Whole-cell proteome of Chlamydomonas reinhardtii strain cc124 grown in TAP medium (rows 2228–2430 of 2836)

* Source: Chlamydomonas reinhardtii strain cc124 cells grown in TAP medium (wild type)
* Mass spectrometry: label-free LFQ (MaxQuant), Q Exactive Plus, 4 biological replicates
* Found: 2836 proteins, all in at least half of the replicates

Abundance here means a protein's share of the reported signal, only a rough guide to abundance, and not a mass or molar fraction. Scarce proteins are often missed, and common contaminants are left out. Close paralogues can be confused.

| Symbol | Protein name | Share (ppm) | Detected in |
| --- | --- | --- | --- |
| CHLRE_10g430300v5 | //unknown protein// | 13 | 3/4 |
| CHLRE_15g641600v5 | DUF2237 domain-containing protein | 13 | 4/4 |
| CHLRE_16g655650v5 | (1 of 2) PF07366 - SnoaL-like polyketide cyclase (SnoaL) | 13 | 3/4 |
| KIN10-2 | Kinesin motor protein___(1 of 2) PTHR24115//PTHR24115:SF136 - FAMILY NOT NAMED // KLP31E, ISOFORM A | 13 | 2/4 |
| CPLD44 | conserved expressed thylakoid lumenal protein-like___(1 of 3) PF13599 | 13 | 2/4 |
| CHLRE_09g402100v5 | //unknown protein// | 13 | 2/4 |
| CHLRE_06g307100v5 | LysM domain-containing protein | 13 | 3/4 |
| CHLRE_10g463370v5 | Uncharacterized protein | 13 | 3/4 |
| CHLRE_01g036400v5 | Short-chain dehydrogenase/reductase___(1 of 1) 1.1.1.298 - 3-hydroxypropionate dehydrogenase (NADP(+)) / 3-hydroxypropanoate dehydrogenase (NADP(+)) | 13 | 3/4 |
| VPS4 | AAA-ATPase of VPS4/SKD1 family___(1 of 1) K12196 - vacuolar protein-sorting-associated protein 4 (VPS4) | 13 | 3/4 |
| CHLRE_08g365450v5 | //unknown protein// | 13 | 4/4 |
| STD1 | Dual-Specificity Tyrosine-Regulated Protein Kinase involved in starch degradation___(1 of 2) PTHR24058:SF23 - SERINE/THREONINE KINASE-RELATED | 12 | 3/4 |
| CHLRE_12g530850v5 | //unknown protein// | 12 | 4/4 |
| CHLRE_12g540550v5 | (1 of 3) 3.1.3.76//3.3.2.10 - Lipid-phosphate phosphatase / Soluble epoxide hydrolase // Soluble epoxide hydrolase / Trans-stilbene oxide hydrolase | 12 | 2/4 |
| SHY1 | Cytochrome c oxidase assembly protein, Surfeit 1-like protein___(1 of 1) K14998 - surfeit locus 1 family protein (SURF1, SHY1) | 12 | 4/4 |
| KDG5 | Diacylglycerol kinase___(1 of 3) PTHR12358 - SPHINGOSINE KINASE | 12 | 2/4 |
| HPT2 | Hexose/glycerol-3-phosphate transporter___(1 of 2) PTHR11662//PTHR11662:SF272 - SODIUM-DEPENDENT PHOSPHATE TRANSPORTERS // SUBFAMILY NOT NAMED | 12 | 3/4 |
| SEC24A | COP-II coat subunit___(1 of 1) PTHR13803//PTHR13803:SF11 - SEC24-RELATED PROTEIN // SUBFAMILY NOT NAMED | 12 | 3/4 |
| CHLRE_16g694402v5 | //unknown protein// | 12 | 3/4 |
| CHLRE_09g403182v5 | (1 of 1) K11292 - transcription elongation factor SPT6 (SUPT6H, SPT6) | 12 | 3/4 |
| CHLRE_03g199300v5 | Activator of Hsp90 ATPase AHSA1-like N-terminal domain-containing protein | 12 | 4/4 |
| FKB18 | peptidyl-prolyl cis-trans isomerase, FKBP-type___(1 of 1) PTHR10516:SF319 - PEPTIDYL-PROLYL CIS-TRANS ISOMERASE FKBP18, CHLOROPLASTIC | 12 | 2/4 |
| FAP208 | Ankyrin Repeat Flagellar Associated Protein 208___(1 of 1) K13118 - protein DGCR14 (DGCR14) | 12 | 4/4 |
| CHLRE_09g393728v5 | (1 of 3) K05302 - SET domain-containing protein 6 (SETD6) | 12 | 4/4 |
| PAP3 | organellar tRNA CCA-nucleotidyl transferase, partial___(1 of 3) 2.7.7.72 - CCA tRNA nucleotidyltransferase / tRNA-nucleotidyltransferase | 12 | 4/4 |
| TRXy | Chloroplastic thioredoxin y___(1 of 1) PTHR10438//PTHR10438:SF280 - THIOREDOXIN // THIOREDOXIN Y1, CHLOROPLASTIC-RELATED | 12 | 3/4 |
| CHLRE_06g290350v5 | //unknown protein// | 12 | 3/4 |
| CHLRE_09g403145v5 | //unknown protein// | 12 | 3/4 |
| CHLRE_14g632767v5 | (1 of 1) K01104 - protein-tyrosine phosphatase (E3.1.3.48) | 12 | 2/4 |
| CHLRE_05g243451v5 | (1 of 2) K06287 - septum formation protein (maf) | 12 | 3/4 |
| CHLRE_07g339250v5 | (1 of 1) K12611 - mRNA-decapping enzyme 1B (DCP1B) | 12 | 2/4 |
| CHLRE_05g244236v5 | (1 of 1) K07442 - tRNA (adenine57-N1/adenine58-N1)-methyltransferase | 12 | 4/4 |
| CGL76 | Conserved in the Green Lineage___(1 of 7) KOG4178 - Soluble epoxide hydrolase | 12 | 4/4 |
| CHLRE_10g463300v5 | (1 of 1) PTHR31515//PTHR31515:SF0 - FAMILY NOT NAMED // TRANSMEMBRANE PROTEIN | 12 | 4/4 |
| CHLRE_10g439350v5 | (1 of 2) PTHR17130//PTHR17130:SF24 - MITOCHONDRIAL OUTER MEMBRANE PROTEIN 25 // GAN | 12 | 4/4 |
| CPLD27 | coclaurine N-methyltransferase___(1 of 1) 2.1.1.140 - (S)-coclaurine-N-methyltransferase | 12 | 4/4 |
| PFH12 | Prolyl 4-hydroxylase 12___(1 of 5) PTHR10869//PTHR10869:SF55 - PROLYL 4-HYDROXYLASE ALPHA SUBUNIT // OXOGLUTARATE/IRON-DEPENDENT OXYGENASE | 12 | 4/4 |
| CHLRE_12g484150v5 | (1 of 1) K15501 - serine/threonine-protein phosphatase 6 regulatory subunit 3 (PPP6R3, SAPS3) | 12 | 3/4 |
| CHLRE_12g501100v5 | tRNA (uracil-5-)-methyltransferase___(1 of 1) 2.1.1.190 - 23S rRNA (uracil(1939)-C(5))-methyltransferase / RNA uridine methyltransferase A | 12 | 4/4 |
| CHLRE_06g278154v5 | Non-canonical E2 ubiquitin-conjugating enzyme C-terminal domain-containing protein | 12 | 4/4 |
| CHLRE_17g745097v5 | FAS1 domain-containing protein | 12 | 3/4 |
| CHLRE_15g636750v5 | Glutathione S-transferase___(1 of 15) 2.5.1.18 - Glutathione transferase / S-(hydroxyalkyl)glutathione lyase | 12 | 4/4 |
| CHLRE_16g679150v5 | (1 of 1) 3.5.4.32 - 8-oxoguanine deaminase | 12 | 4/4 |
| DRC9 | Nexin-dynein regulatory complex 9___(1 of 1) PTHR14871//PTHR14871:SF1 - FAMILY NOT NAMED // IQ DOMAIN-CONTAINING PROTEIN G | 12 | 3/4 |
| CHLRE_16g669525v5 | (1 of 79) PF00005 - ABC transporter (ABC_tran) | 12 | 3/4 |
| ASP2 | Pepsin-type aspartyl protease___(1 of 2) 3.4.23.12 - Nepenthesin / Nepenthes aspartic proteinase | 11 | 3/4 |
| CSR3 | Carbohydrate sulfotransferase-related 3___(1 of 3) K08106 - N-acetylgalactosamine 4-sulfate 6-O-sulfotransferase (CHST15) | 11 | 4/4 |
| PHC30 | Pherophorin-chlamydomonas homolog 30___(1 of 70) PF12499 - Pherophorin (DUF3707) | 11 | 3/4 |
| LCYE1 | lycopene epsilon cyclase, putative chloroplast precursor___(1 of 1) 5.5.1.18 - Lycopene epsilon-cyclase | 11 | 4/4 |
| RSP5 | Radial Spoke Protein 5___(1 of 4) 1.1.1.65 - Pyridoxine 4-dehydrogenase / Pyridoxine dehydrogenase | 11 | 4/4 |
| CHLRE_01g052000v5 | (1 of 1) PTHR13748:SF31 - COBW DOMAIN-CONTAINING PROTEIN 1 | 11 | 4/4 |
| CHLRE_14g629550v5 | (1 of 1) K06963 - tRNA acetyltransferase TAN1 (TAN1, THUMPD1) | 11 | 4/4 |
| CHLRE_08g384200v5 | (1 of 3) PTHR10751//PTHR10751:SF2 - GUANYLATE BINDING PROTEIN // GUANYLATE-BINDING PROTEIN | 11 | 4/4 |
| CHLRE_12g512550v5 | (1 of 1) K15448 - multifunctional methyltransferase subunit TRM112 (TRM112, TRMT112) | 11 | 4/4 |
| PUS9 | RNA pseudouridine synthase___(1 of 1) PTHR21600:SF11 - PSEUDOURIDINE SYNTHASE FAMILY PROTEIN | 11 | 4/4 |
| CHLRE_13g581900v5 | //unknown protein// | 11 | 3/4 |
| CHLRE_14g609030v5 | (1 of 1) PTHR23088:SF27 - NITRILASE HOMOLOG 1 | 11 | 3/4 |
| CHLRE_16g678213v5 | (1 of 1) K01074 - palmitoyl-protein thioesterase (PPT) | 11 | 3/4 |
| UBC21 | E2 Ubiquitin conjugating enzyme___(1 of 1) PF00179//PF10408 - Ubiquitin-conjugating enzyme (UQ_con) // Ubiquitin elongating factor core (Ufd2P_core) | 11 | 4/4 |
| UTP1 | Nucleolar protein, component of the U3 processome___(1 of 1) K14558 - periodic tryptophan protein 2 (PWP2, UTP1) | 11 | 3/4 |
| TPP1 | Chloroplast thylakoid processing peptidase___(1 of 1) K03100 - signal peptidase I (lepB) | 11 | 2/4 |
| CHLRE_16g695300v5 | (1 of 1) K12878 - THO complex subunit 1 (THOC1) | 11 | 3/4 |
| CHLRE_09g388208v5 | (1 of 1) 1.13.11.24 - Quercetin 2,3-dioxygenase | 11 | 2/4 |
| PFH16 | Prolyl 4-hydroxylase 16___(1 of 5) PTHR10869//PTHR10869:SF55 - PROLYL 4-HYDROXYLASE ALPHA SUBUNIT // OXOGLUTARATE/IRON-DEPENDENT OXYGENASE | 11 | 3/4 |
| CHLRE_10g453350v5 | (1 of 1) PF00097//PF04536 - Zinc finger, C3HC4 type (RING finger) (zf-C3HC4) // TLP18.3, Psb32 and MOLO-1 founding proteins of phosphatase (TPM) | 11 | 4/4 |
| CHLRE_03g163700v5 | //unknown protein// | 11 | 4/4 |
| PPR7 | PentratricoPeptide Repeat protein___(1 of 5) PF13812 - Pentatricopeptide repeat domain (PPR_3) | 11 | 3/4 |
| CHLRE_12g511100v5 | //unknown protein// | 11 | 2/4 |
| TUBG | Tubulin gamma chain | 11 | 3/4 |
| MYO2 | Myosin heavy chain, class VIII___(1 of 3) K10357 - myosin V (MYO5) | 11 | 2/4 |
| CHLRE_03g174300v5 | //unknown protein// | 11 | 3/4 |
| CHLRE_09g398650v5 | Splicing factor Cactin | 11 | 3/4 |
| CHLRE_09g395880v5 | //unknown protein// | 11 | 4/4 |
| CHLRE_16g658526v5 | (1 of 1) PTHR24220//PTHR24220:SF441 - FAMILY NOT NAMED // PROTEIN TRIGALACTOSYLDIACYLGLYCEROL 3, CHLOROPLASTIC | 11 | 4/4 |
| NMT1 | N-myristoyl transferase___(1 of 1) 2.3.1.97 - Glycylpeptide N-tetradecanoyltransferase / Peptide N-tetradecanoyltransferase | 11 | 2/4 |
| CHLRE_07g340850v5 | Uncharacterized protein | 11 | 4/4 |
| CHLRE_05g243650v5 | //unknown protein// | 11 | 3/4 |
| AIH2 | Agmatine iminohydrolase___(1 of 2) 3.5.3.12 - Agmatine deiminase | 11 | 4/4 |
| CHLRE_14g631600v5 | (1 of 1) 1.5.1.40 - 8-hydroxy-5-deazaflavin:NADPH oxidoreductase | 11 | 3/4 |
| CHLRE_01g013801v5 | tocopherol cyclase___(1 of 1) 5.5.1.24 - Tocopherol cyclase | 11 | 3/4 |
| CHLRE_17g739752v5 | (1 of 1) PTHR23076:SF71 - CELL DIVISION PROTEIN ISOLOG | 11 | 4/4 |
| MYSM1 | Histone H2A deubiquitinase___(1 of 2) PTHR12802:SF20 - HISTONE H2A DEUBIQUITINASE MYSM1 | 11 | 4/4 |
| DIC1 | Flagellar outer dynein arm intermediate chain 1___(1 of 1) K10409 - dynein intermediate chain 1, axonemal (DNAI1) | 11 | 4/4 |
| CHLRE_07g344900v5 | //unknown protein// | 11 | 4/4 |
| CHLRE_13g589167v5 | //unknown protein// | 11 | 3/4 |
| NCP1 | NADPH--cytochrome P450 reductase-related protein___(1 of 1) 4.1.3.44 - tRNA 4-demethylwyosine synthase (AdoMet-dependent) | 11 | 3/4 |
| CHLRE_08g367300v5 | (1 of 2) PF00439//PF17035 - Bromodomain (Bromodomain) // Bromodomain extra-terminal - transcription regulation (BET) | 11 | 3/4 |
| XAB2 | Transcription-coupled DNA repair protein, possible splicing factor___(1 of 1) K12867 - pre-mRNA-splicing factor SYF1 (SYF1, XAB2) | 11 | 4/4 |
| DRP3 | Dynamin-related GTPase___(1 of 1) K17065 - dynamin 1-like protein (DNM1L) | 11 | 4/4 |
| CHLRE_02g088700v5 | //unknown protein// | 11 | 3/4 |
| PHC65 | Pherophorin-chlamydomonas homolog 65___(1 of 2) PF00059//PF12499 - Lectin C-type domain (Lectin_C) // Pherophorin (DUF3707) | 11 | 4/4 |
| CGLD7 | conserved, expressed esterase / lipase / thioesterase family protein___(1 of 1) 3.1.1.2 - Arylesterase / Paraoxonase | 11 | 2/4 |
| LCI30 | Low-CO2-inducible protein 30___(1 of 1) K14842 - ribosome biogenesis protein NSA2 (NSA2) | 11 | 3/4 |
| CHLRE_07g357900v5 | (1 of 1) K08054 - calnexin (CANX) | 11 | 3/4 |
| CHLRE_10g450850v5 | (1 of 1) PF00168//PF16016 - C2 domain (C2) // Domain of unknown function (DUF4782) (DUF4782) | 11 | 3/4 |
| PFD6 | Prefoldin alpha subunit___(1 of 1) K04798 - prefoldin beta subunit (pfdB, PFDN6) | 11 | 2/4 |
| EFG4 | Translation elongation factor Tu family protein___(1 of 1) K14416 - elongation factor 1 alpha-like protein (HBS1) | 11 | 4/4 |
| CHLRE_07g351750v5 | (1 of 1) K14823 - rRNA-processing protein EBP2 (EBP2, EBNA1BP2) | 10 | 4/4 |
| CHLRE_07g334350v5 | (1 of 4) 2.7.1.39 - Homoserine kinase | 10 | 3/4 |
| MNP2 | ATP-binding protein, MRP/NBP35 family___(1 of 3) PTHR23264 - NUCLEOTIDE-BINDING PROTEIN NBP35 YEAST -RELATED | 10 | 3/4 |
| CHLRE_10g438700v5 | (1 of 1) K14556 - U3 small nucleolar RNA-associated protein 12 (DIP2, UTP12, WDR3) | 10 | 3/4 |
| CHLRE_06g273550v5 | //unknown protein// | 10 | 3/4 |
| CHLRE_17g738200v5 | (1 of 2) PF05239 - PRC-barrel domain (PRC) | 10 | 2/4 |
| FAP37 | Flagellar Associated Protein 37___(1 of 1) K04794 - peptidyl-tRNA hydrolase, PTH2 family | 10 | 2/4 |
| CHLRE_12g490650v5 | //unknown protein// | 10 | 4/4 |
| MPA8 | Metallophosphoesterase/metallo-dependent phosphatase___(1 of 1) PTHR22953:SF46 - INACTIVE PURPLE ACID PHOSPHATASE 2-RELATED | 10 | 2/4 |
| CHLRE_04g221350v5 | (1 of 1) PTHR13138//PTHR13138:SF3 - PROTEIN LIN1 // CD2 ANTIGEN CYTOPLASMIC TAIL-BINDING PROTEIN 2 | 10 | 4/4 |
| CHLRE_03g164900v5 | (1 of 1) PTHR24361//PTHR24361:SF159 - MITOGEN-ACTIVATED KINASE KINASE KINASE // SERINE/THREONINE-PROTEIN KINASE OSR1 | 10 | 3/4 |
| CHLRE_06g296400v5 | (1 of 1) 1.3.8.4 - Isovaleryl-CoA dehydrogenase | 10 | 2/4 |
| MSD3 | Mn superoxide dismutase___(1 of 1) PTHR11404:SF22 - 37S RIBOSOMAL PROTEIN S26, MITOCHONDRIAL | 10 | 2/4 |
| HSLU2 | Peptidase subunit of mitochondrial HslUV protease___(1 of 2) K03667 - ATP-dependent HslUV protease ATP-binding subunit HslU (hslU) | 10 | 3/4 |
| LYR2 | Complex 1 LYR protein domain-containing protein | 10 | 3/4 |
| CHLRE_01g057061v5 | (1 of 1) PF08167 - rRNA processing/ribosome biogenesis (RIX1) | 10 | 3/4 |
| CHLRE_09g394510v5 | (1 of 19) PF00686 - Starch binding domain (CBM_20) | 10 | 4/4 |
| CHLRE_16g684650v5 | (1 of 2) PTHR13748//PTHR13748:SF45 - COBW-RELATED // SUBFAMILY NOT NAMED | 10 | 4/4 |
| CHLRE_06g304100v5 | (1 of 1) K17261 - adenylyl cyclase-associated protein (CAP1_2, SRV2) | 10 | 3/4 |
| CHLRE_06g256300v5 | Phosphoprotein phosphatase 2C-related___(1 of 7) PTHR12320 - PROTEIN PHOSPHATASE 2C | 10 | 3/4 |
| FMO10 | Flavin-containing monooxygenase___(1 of 10) 1.14.13.8 - Flavin-containing monooxygenase / Zieglers enzyme | 10 | 2/4 |
| CASC3 | Exon Junction Complex component___(1 of 1) PF09405 - CASC3/Barentsz eIF4AIII binding (Btz) | 10 | 4/4 |
| CHLRE_03g194517v5 | //unknown protein// | 10 | 2/4 |
| CHLRE_11g482700v5 | (1 of 1) PF09011 - HMG-box domain (HMG_box_2) | 10 | 4/4 |
| AP1M1 | Mu1-Adaptin___(1 of 1) K12393 - AP-1 complex subunit mu (AP1M) | 10 | 2/4 |
| CPLD3 | Conserved in the Plant Lineage and Diatoms___(1 of 1) K05275 - pyridoxine 4-dehydrogenase (E1.1.1.65) | 10 | 3/4 |
| CHLRE_07g340900v5 | (1 of 1) PTHR31223:SF11 - LOG FAMILY PROTEIN YJL055W | 10 | 4/4 |
| CHLRE_10g421850v5 | AD domain-containing protein | 10 | 4/4 |
| HTB22 | Histone H2B___(1 of 27) K11252 - histone H2B (H2B) | 9.9 | 3/4 |
| GLC1 | Glucosidase 1___(1 of 1) 3.2.1.106 - Mannosyl-oligosaccharide glucosidase / Processing A-glucosidase I | 9.9 | 2/4 |
| DEG7 | Deg protease___(1 of 3) 3.4.21.108 - HtrA2 peptidase / Serine proteinase OMI | 9.9 | 4/4 |
| CHLRE_08g372250v5 | (1 of 1) PTHR19211:SF48 - ABC TRANSPORTER F FAMILY MEMBER 2-RELATED | 9.8 | 2/4 |
| TIM21 | Mitochondrial inner membrane translocase subunit___(1 of 1) K17796 - mitochondrial import inner membrane translocase subunit TIM21 (TIM21) | 9.8 | 2/4 |
| CHLRE_07g325755v5 | (1 of 1) PTHR33606:SF3 - PROTEIN YCII | 9.8 | 2/4 |
| NOP14 | Nucleolar protein___(1 of 1) K14766 - nucleolar protein 14 (NOP14, UTP2) | 9.8 | 3/4 |
| PLAP4 | Plastid lipid associated protein___(1 of 16) PF04755 - PAP_fibrillin (PAP_fibrillin) | 9.8 | 4/4 |
| CHLRE_10g437450v5 | //unknown protein// | 9.7 | 3/4 |
| CHLRE_02g081650v5 | (1 of 1) PTHR31515:SF3 - GENOMIC DNA, CHROMOSOME 3, BAC CLONE: T19N8 | 9.7 | 2/4 |
| DHC9 | Axonemal inner arm dynein heavy chain, dynein c (monomeric)___(1 of 4) PTHR10676:SF242 - DYNEIN HEAVY CHAIN 3, AXONEMAL | 9.7 | 2/4 |
| NAT1 | Peptide alpha-N-acetyltransferase___(1 of 1) PTHR23091//PTHR23091:SF4 - N-TERMINAL ACETYLTRANSFERASE // ARD1 HOMOLOG A, N-ACETYLTRANSFERASE | 9.6 | 2/4 |
| CGL13 | Conserved in the Green Lineage___(1 of 2) 2.8.2.20 - Protein-tyrosine sulfotransferase / Tyrosylprotein sulfotransferase | 9.6 | 2/4 |
| MTF1 | Methionyl-tRNA formyltransferase___(1 of 2) 2.1.2.9 - Methionyl-tRNA formyltransferase / transformylase | 9.6 | 3/4 |
| OASTL1 | O-acetylserine (Thiol)-lyase/cysteine synthase___(1 of 3) 2.5.1.47 - Cysteine synthase / OAS sulfhydrylase | 9.6 | 3/4 |
| BIO2 | Biotin synthase___(1 of 1) K01012 - biotin synthase (bioB) | 9.6 | 2/4 |
| NIFU2 |  | 9.5 | 2/4 |
| CHLRE_03g197000v5 | (1 of 1) K14847 - ribosome production factor 2 (RPF2) | 9.5 | 3/4 |
| CHLRE_12g557800v5 | (1 of 1) K06875 - programmed cell death protein 5 (PDCD5, TFAR19) | 9.5 | 2/4 |
| CHLRE_11g467751v5 | (1 of 4) K06067 - histone deacetylase 1/2 (HDAC1_2) | 9.5 | 2/4 |
| CHLRE_16g653300v5 | bZIP transcription factor___(1 of 2) PTHR33694:SF1 - UDP-3-O-[3-HYDROXYMYRISTOYL] N-ACETYLGLUCOSAMINE DEACETYLASE | 9.4 | 4/4 |
| CHLRE_03g162150v5 | //unknown protein// | 9.4 | 4/4 |
| PDF1B | Peptide deformylase___(1 of 1) PTHR10458//PTHR10458:SF2 - PEPTIDE DEFORMYLASE // PEPTIDE DEFORMYLASE 1B, CHLOROPLASTIC/MITOCHONDRIAL | 9.4 | 3/4 |
| CHLRE_04g213050v5 | //unknown protein// | 9.4 | 3/4 |
| CSN5 | COP signalosome subunit___(1 of 1) K09613 - COP9 signalosome complex subunit 5 | 9.4 | 4/4 |
| CHLRE_07g332800v5 | (1 of 1) K14544 - U3 small nucleolar RNA-associated protein 22 (UTP22, NOL6) | 9.4 | 4/4 |
| PYM1 | Partner of Y14/RBM8A-MAGOH___(1 of 1) K14294 - partner of Y14 and mago (WIBG, PYM) | 9.3 | 2/4 |
| CHLRE_17g696350v5 | (1 of 1) PTHR12454//PTHR12454:SF11 - TRIMERIC INTRACELLULAR CATION CHANNEL // PROTEIN Y57A10A.10 | 9.3 | 3/4 |
| CHLRE_02g117050v5 | Protein tyrosine kinase___(1 of 26) KOG1187 - Serine/threonine protein kinase | 9.3 | 3/4 |
| FAP57 | Uncharacterized protein | 9.3 | 3/4 |
| CHLRE_06g250950v5 | U2 snRNP auxiliary factor, small subunit___(1 of 1) K12836 - splicing factor U2AF 35 kDa subunit (U2AF1) | 9.2 | 2/4 |
| TLP1 | Tubby-like protein___(1 of 2) KOG2502 - Tub family proteins | 9.2 | 2/4 |
| CHLRE_13g575300v5 | (1 of 1) K08876 - SCY1-like protein 1 (SCYL1) | 9.2 | 3/4 |
| TIM50 | Mitochondrial inner membrane translocase___(1 of 1) PTHR12210:SF3 - MITOCHONDRIAL IMPORT INNER MEMBRANE TRANSLOCASE SUBUNIT TIM50 | 9.2 | 2/4 |
| CHLRE_12g529050v5 | //unknown protein// | 9.1 | 2/4 |
| CHLRE_12g500550v5 | (1 of 2) PTHR10579 - CALCIUM-ACTIVATED CHLORIDE CHANNEL REGULATOR | 9.1 | 3/4 |
| COX23 | Cytochrome c oxidase assembly protein | 9 | 3/4 |
| YKT6 | Endosomal R-SNARE protein, Yky6-family (R.II)___(1 of 1) K08516 - synaptobrevin homolog YKT6 (YKT6) | 9 | 3/4 |
| FKB17-1 | Peptidyl-prolyl cis-trans isomerase, FKBP-type___(1 of 2) PTHR10516:SF308 - PEPTIDYL-PROLYL CIS-TRANS ISOMERASE FKBP17-2, CHLOROPLASTIC-RELATED | 9 | 2/4 |
| PFP3 | Prefoldin molecular chaperone, subunit 1-related protein___(1 of 1) K09548 - prefoldin subunit 1 (PFDN1) | 9 | 2/4 |
| CHLRE_02g093300v5 | (1 of 1) K12864 - beta-catenin-like protein 1 (CTNNBL1) | 9 | 3/4 |
| NUO17 | NADH:ubiquinone oxidoreductase 17 kDa subunit | 9 | 2/4 |
| DHC10 | Dynein-1-beta heavy chain, flagellar inner arm I1 complex | 8.9 | 3/4 |
| ANK1 | //unknown protein// | 8.9 | 2/4 |
| ATG16 | Autophagy related___(1 of 1) PTHR19878 - AUTOPHAGY PROTEIN 16-LIKE | 8.9 | 2/4 |
| CHLRE_13g579850v5 | (1 of 1) PTHR10984:SF25 - ENDOPLASMIC RETICULUM-GOLGI INTERMEDIATE COMPARTMENT PROTEIN 3 | 8.9 | 2/4 |
| CHLRE_01g043450v5 | //unknown protein// | 8.8 | 2/4 |
| CHLRE_08g383650v5 | (1 of 1) K14304 - nuclear pore complex protein Nup85 (NUP85) | 8.8 | 3/4 |
| ERJ1 | DnaJ-like protein, ER-targeted___(1 of 1) K09517 - DnaJ homolog subfamily B member 11 (DNAJB11) | 8.8 | 2/4 |
| CHLRE_17g744447v5 | (1 of 1) 3.6.3.7 - Sodium-exporting ATPase / Sodium-translocating P-type ATPase | 8.8 | 2/4 |
| CPL9 | Conserved in the Plant Lineage___(1 of 4) PF03364 - Polyketide cyclase / dehydrase and lipid transport (Polyketide_cyc) | 8.8 | 2/4 |
| PHC29 | Pherophorin-chlamydomonas homolog 29___(1 of 70) PF12499 - Pherophorin (DUF3707) | 8.7 | 2/4 |
| TOG1 | Microtubule associated protein___(1 of 1) K16803 - cytoskeleton-associated protein 5 (CKAP5, XMAP215) | 8.7 | 4/4 |
| CHLRE_06g278183v5 | (1 of 1) PTHR23054:SF14 - PROTEIN Y45F10A.7, ISOFORM A | 8.7 | 2/4 |
| CHLRE_17g734350v5 | //unknown protein// | 8.7 | 4/4 |
| CHLRE_12g537671v5 | (1 of 1) PTHR10799//PTHR10799:SF677 - SWI/SNF-RELATED MATRIX-ASSOCIATED ACTIN-DEPENDENT REGULATOR OF CHROMATIN SUBFAMILY-RELATED // SUBFAMILY NOT NAMED | 8.7 | 4/4 |
| CHLRE_16g680454v5 | (1 of 8) PF13417 - Glutathione S-transferase, N-terminal domain (GST_N_3) | 8.6 | 2/4 |
| ODC2 | Ornithine decarboxylase 2___(1 of 2) 4.1.1.17 - Ornithine decarboxylase / L-ornithine carboxy-lyase | 8.6 | 3/4 |
| CHLRE_06g307200v5 | Negatively light-regulated protein | 8.6 | 2/4 |
| COG8 | Component of oligomeric golgi complex___(1 of 1) PTHR21311:SF0 - CONSERVED OLIGOMERIC GOLGI COMPLEX SUBUNIT 8 | 8.6 | 3/4 |
| SMP1 | Small nuclear ribonucleoprotein SmD3___(1 of 1) K11088 - small nuclear ribonucleoprotein D3 (SNRPD3, SMD3) | 8.6 | 2/4 |
| CHLRE_16g672100v5 | //unknown protein// | 8.6 | 3/4 |
| CHLRE_16g684350v5 | Possible 3-hydroxyacid dehydrogenase___(1 of 6) PTHR22981 - 3-HYDROXYISOBUTYRATE DEHYDROGENASE-RELATED | 8.6 | 2/4 |
| CHLRE_16g689700v5 | (1 of 1) 1.1.1.272 - D-2-hydroxyacid dehydrogenase (NADP(+)) | 8.6 | 3/4 |
| SRP43 | 43 kDa subunit of chloroplast signal recognition particle___(1 of 1) K12271 - signal recognition particle 43 kDa protein (SRP43, CAO) | 8.5 | 2/4 |
| CHLRE_07g333150v5 | //unknown protein// | 8.5 | 2/4 |
| FAD5A | Delta-9 desaturase___(1 of 2) K00507 - stearoyl-CoA desaturase (delta-9 desaturase) (SCD, desC) | 8.5 | 3/4 |
| GRX4 | Glutaredoxin, CGFS type___(1 of 1) PTHR10293//PTHR10293:SF40 - GLUTAREDOXIN-RELATED PROTEIN // GLUTAREDOXIN-3 | 8.5 | 2/4 |
| CHLRE_07g346800v5 | FAD-dependent oxidoreductase___(1 of 1) PTHR13847//PTHR13847:SF204 - FAD NAD BINDING OXIDOREDUCTASES // SUBFAMILY NOT NAMED | 8.5 | 2/4 |
| CPL12 | glyoxylase family protein___(1 of 1) K08234 - glyoxylase I family protein (yaeR) | 8.5 | 2/4 |
| CHLRE_02g095105v5 | Uncharacterized protein | 8.5 | 2/4 |
| AMI2 | Amidase___(1 of 2) 3.5.1.4 - Amidase / Acylase | 8.4 | 3/4 |
| CHLRE_13g573800v5 | (1 of 2) 2.4.2.9//2.7.1.48 - Uracil phosphoribosyltransferase / UMP pyrophosphorylase // Uridine kinase / Uridine monophosphokinase | 8.4 | 4/4 |
| FAP48 | Ryanodine-inositol 1,4,5-triphosphate receptor Ca2+ channel___(1 of 1) K04958 - inositol 1,4,5-triphosphate receptor type 1 (ITPR1) | 8.4 | 2/4 |
| CHLRE_17g700750v5 | GPR1/FUN34/YaaH family membrane protein___(1 of 5) PTHR30178 - INNER MEMBRANE PROTEIN YAAH | 8.4 | 2/4 |
| CHLRE_02g095500v5 | //unknown protein// | 8.4 | 3/4 |
| AP4M4 | Mu4-Adaptin___(1 of 1) K12402 - AP-4 complex subunit mu-1 (AP4M1) | 8.3 | 4/4 |
| CCS1 | Cytochrome c biogenesis protein CCS1, chloroplastic | 8.3 | 3/4 |